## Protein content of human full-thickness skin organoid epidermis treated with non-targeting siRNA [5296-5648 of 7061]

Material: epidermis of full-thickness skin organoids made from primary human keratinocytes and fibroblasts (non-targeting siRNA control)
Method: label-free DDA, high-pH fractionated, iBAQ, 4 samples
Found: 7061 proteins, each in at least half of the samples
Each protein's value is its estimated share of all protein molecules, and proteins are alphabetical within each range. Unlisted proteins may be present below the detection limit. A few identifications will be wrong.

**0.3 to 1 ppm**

| Symbol | Protein name |
| --- | --- |
| ABCB10 | ATP-binding cassette sub-family B member 10, mitochondrial |
| ABT1 | Activator of basal transcription 1 |
| ACE2 | Angiotensin-converting enzyme 2 |
| ACP6 | Lysophosphatidic acid phosphatase type 6 |
| ACTR5 | Actin-related protein 5 |
| ACTR6 | Actin-related protein 6 |
| ADAT2 | tRNA-specific adenosine deaminase 2 |
| ADAT3 | Probable inactive tRNA-specific adenosine deaminase-like protein 3 |
| ADH7 | All-trans-retinol dehydrogenase [NAD(+)] ADH7 |
| AGAP3 | Arf-GAP with GTPase, ANK repeat and PH domain-containing protein 3 |
| AKAP10 | A-kinase anchor protein 10, mitochondrial |
| AKAP17A | A-kinase anchor protein 17A |
| AKAP9 | A-kinase anchor protein 9 |
| ALG6 | Dolichyl pyrophosphate Man9GlcNAc2 alpha-1,3-glucosyltransferase |
| ALG8 | Dolichyl pyrophosphate Glc1Man9GlcNAc2 alpha-1,3-glucosyltransferase |
| AMFR | E3 ubiquitin-protein ligase AMFR |
| AMMECR1 | Nuclear protein AMMECR1 |
| ANAPC1 | Anaphase-promoting complex subunit 1 |
| ANKRD13D | Ankyrin repeat domain-containing protein 13D |
| AP5M1 | AP-5 complex subunit mu-1 |
| APTX | Aprataxin |
| ARB2A | Cotranscriptional regulator ARB2A |
| ARHGEF11 | Rho guanine nucleotide exchange factor 11 |
| ARHGEF2 | Rho guanine nucleotide exchange factor 2 |
| ARK2N | Protein ARK2N |
| ARMCX3 | Armadillo repeat-containing X-linked protein 3 |
| ASH2L | Set1/Ash2 histone methyltransferase complex subunit ASH2 |
| ATG9B | Autophagy-related protein 9B |
| ATPAF2 | ATP synthase mitochondrial F1 complex assembly factor 2 |
| B3GAT3 | Galactosylgalactosylxylosylprotein 3-beta-glucuronosyltransferase 3 |
| B3GLCT | Beta-1,3-glucosyltransferase |
| BAZ1A | Bromodomain adjacent to zinc finger domain protein 1A |
| BAZ1B | Tyrosine-protein kinase BAZ1B |
| BCL3 | B-cell lymphoma 3 protein |
| BMP2K | BMP-2-inducible protein kinase |
| BNIP3L | BCL2/adenovirus E1B 19 kDa protein-interacting protein 3-like |
| BRAF | Serine/threonine-protein kinase B-raf |
| C12orf57 | Protein C10 |
| C5orf22 | UPF0489 protein C5orf22 |
| C6orf89 | Bombesin receptor-activated protein C6orf89 |
| C9orf72 | Guanine nucleotide exchange factor C9orf72 |
| CACTIN | Splicing factor Cactin |
| CAMSAP2 | Calmodulin-regulated spectrin-associated protein 2 |
| CASZ1 | Zinc finger protein castor homolog 1 |
| CBLC | E3 ubiquitin-protein ligase CBL-C |
| CCDC97 | Coiled-coil domain-containing protein 97 |
| CCND1 | G1/S-specific cyclin-D1 |
| CCNYL1 | Cyclin-Y-like protein 1 |
| CDK16 | Cyclin-dependent kinase 16 |
| CEP43 | Centrosomal protein 43 |
| CFAP298 | Cilia- and flagella-associated protein 298 |
| CFAP36 | Cilia- and flagella-associated protein 36 |
| CGGBP1 | CGG triplet repeat-binding protein 1 |
| CHMP4C | Charged multivesicular body protein 4c |
| CHPF2 | Chondroitin sulfate glucuronyltransferase |
| CLCN5 | H(+)/Cl(-) exchange transporter 5 |
| CLEC16A | Protein CLEC16A |
| CLU | Clusterin |
| CNNM3 | Metal transporter CNNM3 |
| CNPY4 | Protein canopy homolog 4 |
| CNTN1 | Contactin-1 |
| COL6A2 | Collagen alpha-2(VI) chain |
| COQ7 | NADPH-dependent 3-demethoxyubiquinone 3-hydroxylase, mitochondrial |
| CPS1 | Carbamoyl-phosphate synthase [ammonia], mitochondrial |
| CRTC3 | CREB-regulated transcription coactivator 3 |
| CTDSP1 | Carboxy-terminal domain RNA polymerase II polypeptide A small phosphatase 1 |
| CTSL | Procathepsin L |
| CYB5R4 | Cytochrome b5 reductase 4 |
| DCK | Deoxycytidine kinase |
| DENND11 | DENN domain-containing protein 11 |
| DENND6A | Protein DENND6A |
| DHX16 | Pre-mRNA-splicing factor ATP-dependent RNA helicase DHX16 |
| DHX37 | Probable ATP-dependent RNA helicase DHX37 |
| DHX8 | ATP-dependent RNA helicase DHX8 |
| DMAC2 | Distal membrane-arm assembly complex protein 2 |
| DPYD | Dihydropyrimidine dehydrogenase [NADP(+)] |
| DVL1/DVL1P1 | Segment polarity protein dishevelled homolog DVL-1 |
| ELP4 | Elongator complex protein 4 |
| EMC9 | ER membrane protein complex subunit 9 |
| EML1 | Echinoderm microtubule-associated protein-like 1 |
| ERCC2 | General transcription and DNA repair factor IIH helicase subunit XPD |
| EVI5L | EVI5-like protein |
| EXT2 | Exostosin-2 |
| F10 | Coagulation factor X |
| FAM135A | Protein FAM135A |
| FAM20B | Glycosaminoglycan xylosylkinase |
| FAM234A | Protein FAM234A |
| FAT1 | Protocadherin Fat 1 |
| FBXL20 | F-box/LRR-repeat protein 20 |
| FCHSD1 | F-BAR and double SH3 domains protein 1 |
| FKBP14 | Peptidyl-prolyl cis-trans isomerase FKBP14 |
| FMC1/LUC7L2 | Protein FMC1 homolog |
| GATAD2A | Transcriptional repressor p66-alpha |
| GBA2 | Non-lysosomal glucosylceramidase |
| GGNBP2 | Gametogenetin-binding protein 2 |
| GGT6 | Glutathione hydrolase 6 |
| GLT8D1 | Glycosyltransferase 8 domain-containing protein 1 |
| GNE | Bifunctional UDP-N-acetylglucosamine 2-epimerase/N-acetylmannosamine kinase |
| GNL3L | Guanine nucleotide-binding protein-like 3-like protein |
| GOLIM4 | Golgi integral membrane protein 4 |
| GPALPP1 | GPALPP motifs-containing protein 1 |
| GPATCH8 | G patch domain-containing protein 8 |
| GPLD1 | Phosphatidylinositol-glycan-specific phospholipase D |
| GPN3 | GPN-loop GTPase 3 |
| GRAMD2B | GRAM domain-containing protein 2B |
| GSDMD | Gasdermin-D |
| GTF2H5 | General transcription factor IIH subunit 5 |
| GTF3C4 | General transcription factor 3C polypeptide 4 |
| GTPBP10 | GTP-binding protein 10 |
| GTPBP6 | Putative GTP-binding protein 6 |
| HECA | Headcase protein homolog |
| HPS6 | BLOC-2 complex member HPS6 |
| IDUA | Alpha-L-iduronidase |
| IFFO2 | Intermediate filament family orphan 2 |
| IFIT3 | Interferon-induced protein with tetratricopeptide repeats 3 |
| IFRD2 | Interferon-related developmental regulator 2 |
| ILRUN | Protein ILRUN |
| INA | Alpha-internexin |
| IQSEC2 | IQ motif and SEC7 domain-containing protein 2 |
| IRF5 | Interferon regulatory factor 5 |
| JAK1 | Tyrosine-protein kinase JAK1 |
| JUN | Transcription factor Jun |
| KCT2 | Keratinocyte-associated transmembrane protein 2 |
| KDM3B | Lysine-specific demethylase 3B |
| KIAA0319L | Dyslexia-associated protein KIAA0319-like protein |
| KIF3B | Kinesin-like protein KIF3B |
| KLHDC4 | Kelch domain-containing protein 4 |
| KNOP1 | Lysine-rich nucleolar protein 1 |
| KRT84 | Keratin, type II cuticular Hb4 |
| KRT85 | Keratin, type II cuticular Hb5 |
| KSR1 | Kinase suppressor of Ras 1 |
| KYNU | Kynureninase |
| LCMT2 | tRNA wybutosine-synthesizing protein 4 |
| LCN1/LCN1P1 | Lipocalin-1 |
| LDLRAP1 | Low density lipoprotein receptor adapter protein 1 |
| LIMCH1 | LIM and calponin homology domains-containing protein 1 |
| LIPE | Hormone-sensitive lipase |
| LPXN | Leupaxin |
| LRCH3 | DISP complex protein LRCH3 |
| LRWD1 | Leucine-rich repeat and WD repeat-containing protein 1 |
| LYSMD1 | LysM and putative peptidoglycan-binding domain-containing protein 1 |
| MACO1 | Macoilin |
| MAN2B2 | Epididymis-specific alpha-mannosidase |
| MAP3K2 | Mitogen-activated protein kinase kinase kinase 2 |
| MAP3K4 | Mitogen-activated protein kinase kinase kinase 4 |
| MAPDA | N6-Methyl-AMP deaminase |
| Mapk9 | Mitogen-activated protein kinase 9 |
| MDK | Midkine |
| MED1 | Mediator of RNA polymerase II transcription subunit 1 |
| MED19 | Mediator of RNA polymerase II transcription subunit 19 |
| METTL5 | rRNA N(6)-adenosine-methyltransferase METTL5 |
| MEX3D | RNA-binding protein MEX3D |
| MIEF1 | Mitochondrial dynamics protein MIEF1 |
| MKLN1 | Muskelin |
| MKNK1 | MAP kinase-interacting serine/threonine-protein kinase 1 |
| MON1A | Vacuolar fusion protein MON1 homolog A |
| MRPL34 | Large ribosomal subunit protein bL34m |
| MSH6 | DNA mismatch repair protein Msh6 |
| MTF1 | Metal regulatory transcription factor 1 |
| MTFMT | Methionyl-tRNA formyltransferase, mitochondrial |
| MTG2 | Mitochondrial ribosome-associated GTPase 2 |
| MTMR2 | Phosphatidylinositol-3,5-bisphosphate 3-phosphatase MTMR2 |
| MTR | Methionine synthase |
| MYL6B | Myosin light chain 6B |
| MZT2A | Mitotic-spindle organizing protein 2A |
| NAA80 | N-alpha-acetyltransferase 80 |
| NAGPA | N-acetylglucosamine-1-phosphodiester alpha-N-acetylglucosaminidase |
| NBEAL1 | Neurobeachin-like protein 1 |
| NCOR1 | Nuclear receptor corepressor 1 |
| NDE1 | Nuclear distribution protein nudE homolog 1 |
| NDST1 | Bifunctional heparan sulfate N-deacetylase/N-sulfotransferase 1 |
| NDUFAF1 | Complex I intermediate-associated protein 30, mitochondrial |
| NEURL4 | Neuralized-like protein 4 |
| NFATC3 | Nuclear factor of activated T-cells, cytoplasmic 3 |
| NFIX | Nuclear factor 1 X-type |
| NIPA1 | Magnesium transporter NIPA1 |
| NKRF | NF-kappa-B-repressing factor |
| NME7 | Nucleoside diphosphate kinase homolog 7 |
| NOTCH1 | Neurogenic locus notch homolog protein 1 |
| NOTCH2 | Neurogenic locus notch homolog protein 2 |
| NPL | N-acetylneuraminate lyase |
| NSUN5 | 28S rRNA (cytosine-C(5))-methyltransferase |
| NTAN1 | Protein N-terminal asparagine amidohydrolase |
| NTAQ1 | Protein N-terminal glutamine amidohydrolase |
| NUDT12 | NAD-capped RNA hydrolase NUDT12 |
| NUDT14 | Uridine diphosphate glucose pyrophosphatase NUDT14 |
| NVL | Nuclear valosin-containing protein-like |
| OGFOD2 | 2-oxoglutarate and iron-dependent oxygenase domain-containing protein 2 |
| OSBP2 | Oxysterol-binding protein 2 |
| OSBPL6 | Oxysterol-binding protein-related protein 6 |
| OTUD7B | OTU domain-containing protein 7B |
| P2RY2 | P2Y purinoceptor 2 |
| PAIP2 | Polyadenylate-binding protein-interacting protein 2 |
| PAQR7 | Membrane progestin receptor alpha |
| PARG | Poly(ADP-ribose) glycohydrolase |
| PARP10 | Protein mono-ADP-ribosyltransferase PARP10 |
| PDCD2 | Programmed cell death protein 2 |
| PEX11G | Peroxisomal membrane protein 11C |
| PGS1 | CDP-diacylglycerol--glycerol-3-phosphate 3-phosphatidyltransferase, mitochondrial |
| PHLDB2 | Pleckstrin homology-like domain family B member 2 |
| PIAS1 | E3 SUMO-protein ligase PIAS1 |
| PIK3R2 | Phosphatidylinositol 3-kinase regulatory subunit beta |
| PITPNM1 | Membrane-associated phosphatidylinositol transfer protein 1 |
| PLA2G15 | Lysosomal phospholipase A and acyltransferase |
| PLCD3 | 1-phosphatidylinositol 4,5-bisphosphate phosphodiesterase delta-3 |
| PLCXD1 | PI-PLC X domain-containing protein 1 |
| PLEKHM2 | Pleckstrin homology domain-containing family M member 2 |
| POFUT2 | GDP-fucose protein O-fucosyltransferase 2 |
| POGZ | Pogo transposable element with ZNF domain |
| POLR3A | DNA-directed RNA polymerase III subunit RPC1 |
| POM121C | Nuclear envelope pore membrane protein POM 121C |
| POSTN | Periostin |
| PPP2R3A | Serine/threonine-protein phosphatase 2A regulatory subunit B'' subunit alpha |
| PRAG1 | Inactive tyrosine-protein kinase PRAG1 |
| PRKAB2 | 5'-AMP-activated protein kinase subunit beta-2 |
| PRODH | Proline dehydrogenase 1, mitochondrial |
| PROS1 | Vitamin K-dependent protein S |
| PRRG4 | Transmembrane gamma-carboxyglutamic acid protein 4 |
| PTPRK | Receptor-type tyrosine-protein phosphatase kappa |
| R3HCC1L | Coiled-coil domain-containing protein R3HCC1L |
| RAB28 | Ras-related protein Rab-28 |
| RAB30 | Ras-related protein Rab-30 |
| RABGAP1L | Rab GTPase-activating protein 1-like |
| RABL2B/RABL2A | Rab-like protein 2B |
| RAPGEF6 | Rap guanine nucleotide exchange factor 6 |
| RAPH1 | Ras-associated and pleckstrin homology domains-containing protein 1 |
| RBCK1 | RanBP-type and C3HC4-type zinc finger-containing protein 1 |
| RBM12B | RNA-binding protein 12B |
| RBM27 | RNA-binding protein 27 |
| RBSN | Rabenosyn-5 |
| RCC1L | RCC1-like G exchanging factor-like protein |
| RELB | Transcription factor RelB |
| RGS19 | Regulator of G-protein signaling 19 |
| RILPL1 | RILP-like protein 1 |
| RIPK3 | Receptor-interacting serine/threonine-protein kinase 3 |
| RNASEH2A | Ribonuclease H2 subunit A |
| RNF2 | E3 ubiquitin-protein ligase RING2 |
| RNF20 | E3 ubiquitin-protein ligase BRE1A |
| RNF40 | E3 ubiquitin-protein ligase BRE1B |
| RUSF1 | RUS family member 1 |
| SAC3D1 | SAC3 domain-containing protein 1 |
| SAFB2 | Scaffold attachment factor B2 |
| SAP30 | Histone deacetylase complex subunit SAP30 |
| SBNO1 | Protein strawberry notch homolog 1 |
| SCAF1 | Splicing factor, arginine/serine-rich 19 |
| SCAP | Sterol regulatory element-binding protein cleavage-activating protein |
| SDC4 | Syndecan-4 |
| SEC22A | Vesicle-trafficking protein SEC22a |
| SERINC1 | Serine incorporator 1 |
| SERPING1 | Plasma protease C1 inhibitor |
| SETD2 | Histone-lysine N-methyltransferase SETD2 |
| SFSWAP | Splicing factor, suppressor of white-apricot homolog |
| SFXN4 | Sideroflexin-4 |
| SGK3 | Serine/threonine-protein kinase Sgk3 |
| SH3BP2 | SH3 domain-binding protein 2 |
| SH3D19 | SH3 domain-containing protein 19 |
| SH3D21 | SH3 domain-containing protein 21 |
| SHARPIN | Sharpin |
| SIN3A | Paired amphipathic helix protein Sin3a |
| SIPA1 | Signal-induced proliferation-associated protein 1 |
| SLC20A2 | Sodium-dependent phosphate transporter 2 |
| SLC25A29 | Mitochondrial basic amino acids transporter |
| SLC27A2 | Long-chain fatty acid transport protein 2 |
| SLC27A3 | Long-chain fatty acid transport protein 3 |
| SLC35A2 | UDP-galactose translocator |
| SLC35C1 | GDP-fucose transporter 1 |
| SLC38A7 | Sodium-coupled neutral amino acid transporter 7 |
| SLC49A4 | Solute carrier family 49 member 4 |
| SLC4A1AP | Kanadaptin |
| SLC4A7 | Sodium bicarbonate cotransporter 3 |
| SLC66A3 | Solute carrier family 66 member 3 |
| SMG5 | Nonsense-mediated mRNA decay factor SMG5 |
| SMG8 | Nonsense-mediated mRNA decay factor SMG8 |
| SMYD3 | Histone-lysine N-methyltransferase SMYD3 |
| SNX7 | Sorting nexin-7 |
| SOAT1 | Sterol O-acyltransferase 1 |
| SOX15 | Transcription factor SOX-15 |
| SPATS2 | Spermatogenesis-associated serine-rich protein 2 |
| SPECC1 | Cytospin-B |
| SPG11 | Spatacsin |
| SPNS1 | Protein spinster homolog 1 |
| SPOUT1 | 28S rRNA (uridine-N(3))-methyltransferase |
| SPPL2A | Signal peptide peptidase-like 2A |
| SRCAP | Helicase SRCAP |
| SSH2 | Protein phosphatase Slingshot homolog 2 |
| STARD7 | StAR-related lipid transfer protein 7, mitochondrial |
| STEEP1 | STING ER exit protein |
| STK11 | Serine/threonine-protein kinase STK11 |
| STRADA | STE20-related kinase adapter protein alpha |
| STX11 | Syntaxin-11 |
| SUFU | Suppressor of fused homolog |
| SUOX | Sulfite oxidase, mitochondrial |
| SYNRG | Synergin gamma |
| TAOK2 | Serine/threonine-protein kinase TAO2 |
| TBC1D2B | TBC1 domain family member 2B |
| TBC1D7 | TBC1 domain family member 7 |
| TECPR1 | Tectonin beta-propeller repeat-containing protein 1 |
| TENM2 | Teneurin-2 |
| TERF2 | Telomeric repeat-binding factor 2 |
| TERF2IP | Telomeric repeat-binding factor 2-interacting protein 1 |
| TFDP1 | Transcription factor Dp-1 |
| TFIP11 | Tuftelin-interacting protein 11 |
| THEM4 | Acyl-coenzyme A thioesterase THEM4 |
| TIMM17B | Mitochondrial import inner membrane translocase subunit Tim17-B |
| TMCO4 | Transmembrane and coiled-coil domain-containing protein 4 |
| TMEM134 | Transmembrane protein 134 |
| TMEM223 | Transmembrane protein 223 |
| TMEM45B | Transmembrane protein 45B |
| TMLHE | Trimethyllysine dioxygenase, mitochondrial |
| TOE1 | Target of EGR1 protein 1 |
| TOMM7 | Mitochondrial import receptor subunit TOM7 homolog |
| TOP3B | DNA topoisomerase 3-beta-1 |
| TPST1 | Protein-tyrosine sulfotransferase 1 |
| TRAPPC13 | Trafficking protein particle complex subunit 13 |
| TRIM2 | Tripartite motif-containing protein 2 |
| TRIM47 | E3 ubiquitin-protein ligase TRIM47 |
| TRMT1L | tRNA (guanine(27)-N(2))-dimethyltransferase |
| TRMT2A | tRNA (uracil-5-)-methyltransferase homolog A |
| TSC2 | Tuberin |
| TSC22D2 | TSC22 domain family protein 2 |
| TSR2 | Pre-rRNA-processing protein TSR2 homolog |
| TTL | Tubulin--tyrosine ligase |
| TXNDC15 | Thioredoxin domain-containing protein 15 |
| UBR2 | E3 ubiquitin-protein ligase UBR2 |
| UPRT | Uracil phosphoribosyltransferase homolog |
| URGCP | Up-regulator of cell proliferation |
| UTP11 | Probable U3 small nucleolar RNA-associated protein 11 |
| UXS1 | UDP-glucuronic acid decarboxylase 1 |
| VAMP5 | Vesicle-associated membrane protein 5 |
| VGLL4 | Transcription cofactor vestigial-like protein 4 |
| VPS13A | Intermembrane lipid transfer protein VPS13A |
| VPS13D | Intermembrane lipid transfer protein VPS13D |
| VPS8 | Vacuolar protein sorting-associated protein 8 homolog |
| WAC | WW domain-containing adapter protein with coiled-coil |
| WDR37 | WD repeat-containing protein 37 |
| WDR41 | WD repeat-containing protein 41 |
| WDR54 | WD repeat-containing protein 54 |
| WDSUB1 | WD repeat, SAM and U-box domain-containing protein 1 |
| WIPI1 | WD repeat domain phosphoinositide-interacting protein 1 |
| XPR1 | Solute carrier family 53 member 1 |
| YJU2 | Splicing factor YJU2 |
| YLPM1 | YLP motif-containing protein 1 |
| YTHDF1 | YTH domain-containing family protein 1 |
| ZBTB7B | Zinc finger and BTB domain-containing protein 7B |
| ZDHHC20 | Palmitoyltransferase ZDHHC20 |
| ZFAND2B | AN1-type zinc finger protein 2B |
| ZFYVE16 | Zinc finger FYVE domain-containing protein 16 |
| ZFYVE9 | Zinc finger FYVE domain-containing protein 9 |
| ZKSCAN1 | Zinc finger protein with KRAB and SCAN domains 1 |
| ZMYND8 | MYND-type zinc finger-containing chromatin reader ZMYND8 |
| ZNF384 | Zinc finger protein 384 |
| ZNF638 | Zinc finger protein 638 |
| ZNFX1 | NFX1-type zinc finger-containing protein 1 |